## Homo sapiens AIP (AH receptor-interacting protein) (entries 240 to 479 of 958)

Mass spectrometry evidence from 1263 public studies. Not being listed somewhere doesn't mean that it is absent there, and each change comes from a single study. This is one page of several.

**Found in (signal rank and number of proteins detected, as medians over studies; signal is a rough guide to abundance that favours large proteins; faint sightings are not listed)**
naive B cells | #980 of 3300 (2 studies, 970 to 990)
A1847 cells | #1100 of 4400 (1 study)
skull | #1200 of 5100 (1 study)
skin mast cells | #930 of 2900 (1 study)
cancer cell lines | #1400 of 6900 (2 studies, 980 to 1900)
NCI-H838 cells | #970 of 3100 (1 study)
HFFF-TERT fibroblasts | #1400 of 6900 (2 studies, 1100 to 1800)
prostate cancer cells | #1600 of 8400 (2 studies, 1000 to 2100)
TEX cells | #1400 of 6800 (1 study)
A549-ACE2 cells (Homo sapiens with Severe acute respiratory syndrome coronavirus 2) | #1300 of 5700 (3 studies, 1200 to 1700)
oral squamous cell carcinoma | #1200 of 4600 (1 study)
dermal microvascular endothelial cells | #1400 of 6700 (2 studies, 1100 to 1700)
cultured cancer cells | #1600 of 8300 (1 study)
A549-ACE2 cells (Homo sapiens with Severe acute respiratory syndrome-related coronavirus) | #1300 of 5700 (1 study)
OE19 cells | #1000 of 3200 (1 study)
adipose tissue mast cells | #950 of 3000 (1 study)
differentiated neural progenitor cells | #1300 of 5900 (1 study)
BLM cells | #1500 of 7700 (1 study)
HFFF-TERT fibroblasts (Homo sapiens with human cytomegalovirus) | #1300 of 5800 (1 study)
HaCaT cells | #1300 of 5800 (5 studies, 770 to 1600)
gastric cancer cell lines | #1500 of 7500 (1 study)
KURAMOCHI cells | #1300 of 5100 (1 study)
HaCaT cells (Homo sapiens with Human alphaherpesvirus 1) | #1300 of 5800 (1 study)
KGN cells | #1100 of 4100 (3 studies, 1100 to 1200)
A549-hACE2 cells | #1400 of 6700 (1 study)
HL-60 cells | #1300 of 5400 (5 studies, 390 to 1900)
NCI-H292 cells | #800 of 2000 (1 study)
HFFF-TERT fibroblasts (Homo sapiens with Vaccinia virus) | #1500 of 6900 (2 studies, 1200 to 1800)
dentate gyrus | #1200 of 4900 (1 study)
gingival fibroblasts (Homo sapiens with Human alphaherpesvirus 1) | #1300 of 5200 (1 study)
THP-1 macrophages | #1100 of 4000 (10 studies, middle half 960 to 1200)
monocyte-derived dendritic cells | #820 of 2100 (1 study)
peripheral blood leukemia cells | #1300 of 5600 (3 studies, 1100 to 1600)
LX-2 cells | #1500 of 7300 (2 studies)
iPSC-derived myoblasts | #1300 of 5700 (1 study)
HLE-B3 cells | #1200 of 4600 (1 study)
HPAF-II cells | #930 of 2700 (3 studies, 740 to 1200)
A549-ACE2 cells | #1400 of 5700 (3 studies, 1300 to 1800)
A549 cells (Homo sapiens with Influenza A virus) | #1500 of 7100 (4 studies, 1400 to 2200)
vertebra | #1400 of 5700 (1 study)
A549-hACE2 cells (Homo sapiens with Severe acute respiratory syndrome coronavirus 2) | #1500 of 6700 (1 study)
Patu-T cells | #950 of 2800 (1 study)
SaOS-2 cells | #1500 of 7000 (1 study)
Huh7 cells (Homo sapiens with SARS coronavirus) | #1500 of 6500 (1 study)
SW480 and SW620 cells | #1100 of 3700 (1 study)
vertebra bone marrow | #1300 of 5400 (1 study)
SCC61 cells | #1000 of 3300 (1 study)
OVCAR-3 cells | #1700 of 8700 (2 studies, 1500 to 1900)
meibomian gland carcinoma cells | #1100 of 3800 (1 study)
SU-DIPGXIII cells | #930 of 2600 (1 study)
PC-3 and PC-3M cells | #940 of 2600 (1 study)
fibroblasts (Homo sapiens with Murine respirovirus) | #1600 of 7300 (1 study)
RPTEC/TERT1 cells | #1100 of 3300 (2 studies, 1000 to 1100)
92-1 cells | #1000 of 2900 (1 study)
pluripotent stem cell-derived neurons | #1200 of 4100 (1 study)
MRC-5 cells (Homo sapiens with Simian adenovirus Y25 with Severe acute respiratory syndrome coronavirus 2) | #1400 of 5900 (1 study)
iPSC-derived neuronal cells | #1600 of 7600 (1 study)
Huh7 cells (Homo sapiens with Dengue virus) | #790 of 1800 (1 study)
DKFZ-BT66 cells | #1400 of 5700 (1 study)
CHME3 cells | #1100 of 3800 (1 study)
cancer-associated fibroblasts | #1500 of 6700 (2 studies, 1300 to 1800)
bone marrow leukemic blasts | #870 of 2200 (1 study)
ovarian tumor | #1600 of 7300 (3 studies, 590 to 2100)
DAOY cells | #1400 of 5900 (2 studies, 1400 to 1500)
brain endothelial cells | #1700 of 8500 (1 study)
glioblastoma cells | #1500 of 6400 (5 studies, 910 to 2700)
triple-negative breast cancer cells | #910 of 2300 (1 study)
GAMG cells | #1600 of 7000 (2 studies, 1300 to 1800)
oocytes | #830 of 1900 (1 study)
HFFF2 cells (Homo sapiens with Human betaherpesvirus 5) | #1600 of 6800 (1 study)
pelvis | #1400 of 5400 (1 study)
ES-2 cells | #1300 of 4800 (1 study)
LN-18 cells | #910 of 2300 (1 study)
JSQ-3 cells | #1100 of 3300 (1 study)
lung endothelial cells | #1800 of 8500 (1 study)
retinal pigment epithelium | #1600 of 7100 (1 study)
epidermis | #980 of 2600 (1 study)
MEL202 R625G-DEG cells | #1700 of 7900 (1 study)
SKOV3-IP1 cells | #1500 of 6300 (1 study)
HK-2 cells (Homo sapiens with Severe acute respiratory syndrome coronavirus 2) | #1300 of 4300 (1 study)
Caco-2 cells (Homo sapiens with Severe acute respiratory syndrome coronavirus 2) | #1400 of 5100 (4 studies, 1100 to 1700)
skin fibroblasts | #1300 of 4300 (8 studies, middle half 1100 to 1800)
bladder cancer cell lines | #1300 of 4900 (1 study)
ECRF24 cells | #1100 of 3300 (1 study)
293T cells (Homo sapiens with Severe acute respiratory syndrome coronavirus 2) | #1700 of 7600 (1 study)
mesenchymal stem cells | #1500 of 6300 (3 studies, 1300 to 1700)
luminal progenitor cells | #1500 of 5800 (1 study)
OCI-Ly1 cells | #1700 of 7900 (1 study)
mesangial cells | #1600 of 6800 (1 study)
dental pulp stem cells | #1300 of 4400 (1 study)
ARPE-19 cells | #1600 of 6600 (2 studies, 1200 to 2000)
cervical squamous cell carcinoma cells | #1600 of 6300 (1 study)
iPSC-derived endothelial cells | #1600 of 6700 (1 study)
pancreatic tumor | #1400 of 5100 (4 studies, 1200 to 1400)
SK-N-SH cells (Homo sapiens with West Nile virus) | #1100 of 3200 (1 study)
WM239A cells | #1700 of 7200 (1 study)
SUIT-2 cells | #940 of 2300 (2 studies, 720 to 1200)
THP-1 cells (Homo sapiens with Semliki Forest virus) | #1400 of 4900 (1 study)
Merkel cell carcinoma xenograft tumor (Homo sapiens with Mus musculus) | #2100 of 11000 (1 study)
A2780 cells | #1600 of 6100 (4 studies, 1400 to 2200)
carotid artery | #930 of 2200 (1 study)
SK-N-SH cells | #1200 of 3300 (1 study)
U1 cells (Homo sapiens with Human immunodeficiency virus 1) | #1600 of 6400 (1 study)
SK-N-SH cells (Homo sapiens with Japanese encephalitis virus) | #1100 of 3200 (1 study)
HCT-15 cells | #1500 of 5900 (2 studies, 290 to 2800)
iPSC-derived retinal pigment epithelium | #1700 of 7600 (1 study)
neuroblastoma cells | #1000 of 2700 (2 studies, 1000 to 1100)
ABC-1 cells | #1200 of 3300 (1 study)
HAP1 cells | #1700 of 7100 (11 studies, middle half 1500 to 2100)
trophectoderm-like cells | #1900 of 8600 (1 study)
U251 cells | #1500 of 5400 (3 studies, 1400 to 1700)
Hs 578T cells | #1500 of 5600 (2 studies, 1000 to 2000)
cardiac endothelial cells | #1900 of 8400 (1 study)
cultured breast cell line | #1700 of 6900 (1 study)
kidney endothelial cells | #1900 of 8500 (1 study)
craniopharyngioma | #1500 of 5300 (1 study)
pelvis bone marrow | #1500 of 5500 (1 study)
temporal cortex | #1400 of 4800 (2 studies, 1200 to 1600)
olfactory neuroepithelial cells | #1100 of 2900 (1 study)
bronchoalveolar lavage fluid | #1400 of 4600 (1 study)
PNT1A cells | #1500 of 5300 (1 study)
U2OS cells | #1500 of 5400 (17 studies, middle half 1100 to 1700)
telencephalic organoids | #1600 of 5900 (1 study)
PL45 cells | #1000 of 2500 (1 study)
pancreatic duct-like organoids | #1500 of 5200 (2 studies, 960 to 2000)
IMR-90 cells | #1800 of 7500 (1 study)
GSC456 glioblastoma stem cells | #1700 of 7000 (1 study)
H4 cells | #1500 of 5100 (1 study)
T24 cells | #1400 of 4400 (4 studies, 1100 to 1600)
blood platelets | #1200 of 3700 (2 studies, 1200 to 1300)
293T cells | #1500 of 5400 (2 studies, 1300 to 1700)
Calu-3 cells | #1800 of 7400 (2 studies, 930 to 2600)
NCM460 cells | #760 of 1300 (1 study)
Ewing sarcoma xenograft tumors (Homo sapiens with Mus musculus) | #1600 of 5600 (1 study)
PANC-1 and stellate cell co-culture | #980 of 2200 (1 study)
carotid atherosclerotic plaque | #1400 of 4400 (1 study)
medulloblastoma | #1800 of 7700 (2 studies, 1500 to 2200)
LS174T cells | #1400 of 4700 (2 studies, 1200 to 1700)
LNCaP cells | #1600 of 6000 (7 studies, 1100 to 1900)
AML blasts | #1600 of 5800 (2 studies, 1300 to 1900)
A673 cells | #1600 of 5900 (2 studies, 1100 to 2100)
lentoid bodies | #2000 of 8700 (1 study)
A431/CCKBR cells | #1300 of 3500 (1 study)
SGBS preadipocytes | #1100 of 2600 (1 study)
HFFF2 cells | #1700 of 6700 (1 study)
blood outgrowth endothelial cells | #1900 of 8300 (1 study)
iPSC-derived neural cells | #1900 of 8300 (1 study)
MRC-5 cells | #1500 of 4700 (2 studies, 1400 to 1500)
A549 cells | #1700 of 6300 (28 studies, middle half 1400 to 1800)
WPMY-1 cells | #1200 of 3100 (1 study)
RD cells | #1900 of 7700 (2 studies, 1300 to 2500)
synovial fibroblasts | #1400 of 4100 (2 studies, 1300 to 1400)
RPE1 cells | #1300 of 3800 (4 studies, 740 to 1600)
BT40 cells | #1500 of 4600 (1 study)
MKN cells | #1000 of 2200 (1 study)
MKN45 cells | #1100 of 2400 (1 study)
iPSC-derived microglia | #1700 of 6500 (3 studies, 1300 to 1800)
SW1990 cells | #1800 of 7000 (1 study)
CD34+ bone marrow cells | #1400 of 4100 (1 study)
substantia nigra | #1500 of 5000 (2 studies, 950 to 2100)
intestinal organoid monolayers (Homo sapiens with microbial community) | #1700 of 6300 (1 study)
urinary bladder | #1500 of 4600 (1 study)
B cells | #1200 of 2900 (3 studies, 920 to 2000)
HUVEC | #1700 of 6300 (6 studies, 1400 to 1900)
bone marrow stromal stem cells | #1300 of 3700 (1 study)
MCF7-TR cells | #780 of 1300 (1 study)
microglia | #1900 of 7200 (1 study)
liver endothelial cells | #2000 of 8400 (1 study)
bone marrow plasma cells | #1500 of 4900 (2 studies, 1500 to 1600)
coronary artery endothelial cells | #1500 of 4700 (3 studies, 920 to 1700)
pancreatic stellate cells | #1400 of 4200 (1 study)
HCT116 cells | #1600 of 5100 (34 studies, middle half 1400 to 1900)
HEK293T cells (Homo sapiens with Severe acute respiratory syndrome coronavirus 2) | #1600 of 5200 (1 study)
RKO cells | #1700 of 5600 (8 studies, middle half 1300 to 1900)
monocyte-derived macrophages | #1500 of 4300 (9 studies, middle half 1300 to 1900)
breast tumor | #1300 of 3700 (8 studies, middle half 1000 to 1600)
QH cells | #1300 of 3500 (1 study)
HCCLM3 cells | #1700 of 5800 (1 study)
PEO1 cells | #1800 of 6300 (1 study)
KCNR cells | #2100 of 8700 (1 study)
Huh7 xenograft tumor (Homo sapiens with Mus musculus) | #1500 of 4400 (1 study)
BT-549 cells | #1700 of 5900 (4 studies, 1600 to 2000)
endometrium | #1400 of 4000 (1 study)
CD8+ T cell clones | #1200 of 2800 (1 study)
prefrontal cortex | #2100 of 8500 (1 study)
Panc 10.05 cells | #1700 of 5500 (1 study)
MUTZ-3 cells | #1500 of 4200 (1 study)
bone marrow mesenchymal stromal cells | #1600 of 4800 (2 studies, 1300 to 1800)
breast | #1500 of 4200 (4 studies, 420 to 2200)
pancreatic tumor epithelium | #1300 of 3200 (1 study)
MAST109 cells | #2100 of 8700 (1 study)
peripheral blood AML blasts | #1700 of 5500 (1 study)
IGROV1 cells | #1600 of 5200 (1 study)
mammary epithelial and breast cancer cell lines | #1500 of 4300 (1 study)
Huh1 cells | #1700 of 5900 (2 studies, 1300 to 2200)
endothelial cells | #1500 of 4300 (1 study)
glioma stem cells | #2100 of 8500 (2 studies, 1500 to 2700)
sperm | #1400 of 4000 (7 studies, 910 to 2000)
Hs 766T cells | #1100 of 2400 (2 studies, 1000 to 1200)
NIH:OVCAR-3 cells | #1600 of 4900 (1 study)
monocytes | #1200 of 2900 (4 studies, 1000 to 1300)
NCI-H1650 cells | #1300 of 3300 (1 study)
A431 cells | #1800 of 6200 (4 studies, 1100 to 3000)
BxPC-3 cells | #1300 of 3300 (3 studies, 940 to 1400)
exocrine pancreas | #1800 of 5800 (2 studies, 1500 to 2000)
ERα-CALUX cells | #1600 of 4700 (1 study)
HSC-6 cells | #1300 of 3200 (1 study)
lung | #1300 of 3400 (9 studies, middle half 1300 to 1400)
LNCaP AI cells | #1900 of 6700 (1 study)
patient-derived glioblastoma cells | #1500 of 4100 (1 study)
placenta barrier model | #1900 of 7000 (1 study)
cultured adipocytes | #1800 of 6000 (1 study)
pericytes (Homo sapiens with Severe acute respiratory syndrome coronavirus 2) | #1900 of 6500 (1 study)
myotubes | #1400 of 3500 (2 studies, 1200 to 1600)
H9 embryonic stem cells | #1600 of 4600 (1 study)
Caco-2 cells | #1600 of 4900 (6 studies, 1300 to 2200)
OE33 cells | #1600 of 4600 (2 studies, 1000 to 2200)
thyroid gland | #1500 of 4100 (2 studies, 1400 to 1600)
22Rv1 cells | #1700 of 5100 (8 studies, middle half 1500 to 2000)
umbilical vein endothelial cells | #1800 of 5600 (4 studies, 1200 to 2200)
aortic valve | #1500 of 3800 (1 study)
fibroblasts | #1900 of 6800 (5 studies, 1600 to 2600)
pericytes (Homo sapiens with Human immunodeficiency virus 1 with Severe acute respiratory syndrome coronavirus 2) | #1900 of 6500 (1 study)
monocytes (Homo sapiens with Zika virus) | #1300 of 2800 (1 study)
MDA-MB-436 cells | #960 of 1600 (1 study)
HFE cells | #980 of 1700 (1 study)
SUM159PT cells | #1800 of 5600 (5 studies, 660 to 3000)
HFFF-TERT fibroblasts (Homo sapiens with Human betaherpesvirus 5) | #2000 of 7000 (2 studies, 1600 to 2400)
N/TERT keratinocytes | #1600 of 4700 (1 study)
white matter | #1400 of 3600 (3 studies, 920 to 1800)
T47D cells | #1700 of 4800 (7 studies, 690 to 1900)
pheochromocytoma cells | #1400 of 3600 (1 study)
platelets | #1400 of 3500 (4 studies, 1100 to 1900)
UPMD2 cells | #1400 of 3200 (1 study)
cardiac fibroblasts | #1400 of 3200 (2 studies, 1000 to 1700)
K562 cells | #1900 of 5900 (23 studies, middle half 1500 to 2100)
NCI-H1568 cells | #2000 of 7200 (1 study)
ovarian clear cell carcinoma cells | #1900 of 6100 (1 study)
MO3.13 cells | #1200 of 2200 (2 studies, 720 to 1600)
HT-1080 cells | #1700 of 5000 (5 studies, 1200 to 1800)